Small polar metabolites and lipids in serum of germ-free C57BL/6J mice (HILIC, negative ion mode)

Germ-free male C57BL/6J mice, which carry no gut microbes, were gavaged with sterile medium as controls for colonization with the gut bacterium Eggerthella lenta. Serum was taken two weeks later and profiled by untargeted hydrophilic-interaction LC-MS in negative ion mode. This mode favours organic acids, sugar phosphates and acidic lipids.

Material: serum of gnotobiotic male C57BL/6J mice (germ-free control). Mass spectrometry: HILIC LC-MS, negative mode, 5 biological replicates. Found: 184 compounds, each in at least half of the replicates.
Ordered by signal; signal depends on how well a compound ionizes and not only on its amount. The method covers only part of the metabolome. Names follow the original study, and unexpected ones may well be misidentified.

| Rank | Name |
| --- | --- |
| 1 | Succinic acid |
| 2 | Phosphoric acid |
| 3 | 12(S)-HETE |
| 4 | LPC 16:0 |
| 5 | 2-Hydroxyisobutyric acid |
| 6 | Xanthine |
| 7 | 3-Hydroxybutyric acid |
| 8 | LPC 18:2 |
| 9 | Isovalerylglycine |
| 10 | LPC 18:0 |
| 11 | Uridine |
| 12 | Glutamic acid |
| 13 | Glutamine |
| 14 | Glyceraldehyde |
| 15 | Taurine |
| 16 | Hypoxanthine |
| 17 | Threonic acid |
| 18 | Malic acid |
| 19 | Allantoin |
| 20 | 14-HDoHE |
| 21 | Methylsuccinic acid |
| 22 | LPC 18:1 |
| 23 | Uracil |
| 24 | Glutaric acid |
| 25 | Pyruvic acid |
| 26 | Threonine |
| 27 | Arginine |
| 28 | N-Isobutyrylglycine |
| 29 | Erythronolactone |
| 30 | 2-Hydroxyquinoline |
| 31 | PC 16:0/18:2 |
| 32 | LPE 22:6 |
| 33 | Citrulline |
| 34 | LPC 20:4 |
| 35 | LPC 22:6 |
| 36 | N-Acetyltryptophan |
| 37 | Alanine |
| 38 | 4-Hydroxybenzaldehyde |
| 39 | Hexanoylglycine |
| 40 | LPE 18:2 |
| 41 | LPE 20:4 |
| 42 | Serine |
| 43 | 4-Hydroxyphenyllactic acid |
| 44 | Gluconic acid |
| 45 | Pantothenic acid |
| 46 | Pyroglutamic acid |
| 47 | N-Acetylleucine |
| 48 | trans-4-Hydroxyproline |
| 49 | 13-HODE |
| 50 | Cholesterol sulfate |
| 51 | myo-Inositol |
| 52 | 2-Hydroxyglutaric acid |
| 53 | Sebacic acid |
| 54 | Azelaic acid |
| 55 | Histidine |
| 56 | N-Acetylhistidine |
| 57 | Glycerol 3-phosphate |
| 58 | N-Methylglutamic acid |
| 59 | Arabitol |
| 60 | PC 16:0_22:6 |
| 61 | Thymidine |
| 62 | Adipic acid |
| 63 | LPE 16:0 |
| 64 | LPE 18:0 |
| 65 | Cysteine-S-sulfate |
| 66 | Suberic acid |
| 67 | Pimelic acid |
| 68 | Sorbose |
| 69 | Deoxyuridine |
| 70 | Citric acid |
| 71 | PC 16:0_20:4 |
| 72 | LPE 18:1 |
| 73 | N6-Acetyllysine |
| 74 | 10-Hydroxydecanoic acid |
| 75 | 2,6-Dihydroxybenzoic acid |
| 76 | LPC 16:1 |
| 77 | N-Acetylphenylalanine |
| 78 | Propionic acid |
| 79 | Galactitol |
| 80 | N-Acetylmethionine |
| 81 | Orotic acid |
| 82 | N-Acetylalanine |
| 83 | 3-Hydroxyoctanoic acid |
| 84 | Cysteine-glutathione disulfide |
| 85 | SM 18:1;O2/16:0 |
| 86 | LPC 20:5 |
| 87 | N-Acetylornithine |
| 88 | Aspartic acid |
| 89 | Glutathione |
| 90 | 3-Hydroxydodecanoic acid |
| 91 | Indolelactic acid |
| 92 | Urocanic acid |
| 93 | Phosphoenolpyruvic acid |
| 94 | S1P |
| 95 | Leucine |
| 96 | LPC 17:0 |
| 97 | LPC 20:0 |
| 98 | LPE 20:5 |
| 99 | 4-Pyridoxic acid |
| 100 | Ergothioneine |
| 101 | Tiglylglycine |
| 102 | Lysine |
| 103 | Hypotaurine |
| 104 | Phenylpyruvic acid |
| 105 | Pseudouridine |
| 106 | Traumatic acid |
| 107 | Taurocholic acid |
| 108 | Tetradecanedioic acid |
| 109 | Phenylalanine |
| 110 | Tryptophan |
| 111 | Inosine |
| 112 | LPC 14:0 |
| 113 | LPC 19:0 |
| 114 | 9-HpODE |
| 115 | LPC 20:1 |
| 116 | Isoleucine |
| 117 | Sphinganine 1-phosphate |
| 118 | LPC 18:3 |
| 119 | gamma-Glutamylglutamine |
| 120 | N-Acetyltyrosine |
| 121 | 1,3-Cyclohexanedicarboxylic acid |
| 122 | 4-Hydroxyquinoline-2-carbaldehyde |
| 123 | Xanthosine |
| 124 | PC 36:5 |
| 125 | 2-Oxindole-3-acetic acid |
| 126 | Asp-Asp |
| 127 | Carnosine |
| 128 | Glucuronic acid |
| 129 | Hexadecanedioic acid |
| 130 | 3-Hydroxymyristic acid |
| 131 | Mannose 6-phosphate |
| 132 | PI 18:0_20:4 |
| 133 | gamma-Glutamylleucine |
| 134 | Methionine sulfoxide |
| 135 | Valine |
| 136 | Phenyllactic acid |
| 137 | 4-Hydroxybenzoic acid |
| 138 | Kynurenic acid |
| 139 | Anserine |
| 140 | Creatinine |
| 141 | Mannobiose |
| 142 | Hippuric acid |
| 143 | N2-Acetyllysine |
| 144 | Undecanedioic acid |
| 145 | PI 36:4 |
| 146 | Gly-Glu |
| 147 | Fructose 1-phosphate |
| 148 | Sulfoacetic acid |
| 149 | Oxalic acid mono(N-methyl)amide |
| 150 | Fumaric acid |
| 151 | 1,4-Cyclohexanedicarboxylic acid |
| 152 | Gentianose |
| 153 | 4-Acetamidobutanoic acid |
| 154 | N-Acetylmannosamine |
| 155 | LPE O-18:1 |
| 156 | Ribose 5-phosphate |
| 157 | Daidzein |
| 158 | Aspartyl-Leucine |
| 159 | Glu-Lys |
| 160 | LPE 18:3 |
| 161 | Octadecanedioic acid |
| 162 | LPC P-16:0 or LPC O-16:1 |
| 163 | Phosphoethanolamine |
| 164 | Tridecanedioic acid |
| 165 | 4-Guanidinobutanoic acid |
| 166 | Glucosamine 6-phosphate |
| 167 | PI 34:2 |
| 168 | Glu-Thr |
| 169 | 1,2,4-Trihydroxybenzene |
| 170 | 2-Phosphoglyceric acid |
| 171 | Dodecanedioic acid |
| 172 | Gly-Asp |
| 173 | Cystine |
| 174 | gamma-Glutamyltyrosine |
| 175 | 2'-O-Methyluridine |
| 176 | Dimethylarginine |
| 177 | 2-Hydroxyphenylacetic acid |
| 178 | Ophthalmic acid |
| 179 | Guanidoacetic acid |
| 180 | Trehalose |
| 181 | 3-Carboxy-4-methyl-5-propyl-2-furanpropanoic acid |
| 182 | Asp-Asn |
| 183 | Cytidine |
| 184 | Thr-Glu |

Organic acids are prominent, including succinic, 3-hydroxybutyric, malic and pyruvic acids, alongside purines such as xanthine and hypoxanthine. The high 12(S)-HETE is typical of serum, because platelets release this eicosanoid during clotting. Hippuric acid and other products that normally depend on gut microbes rank low.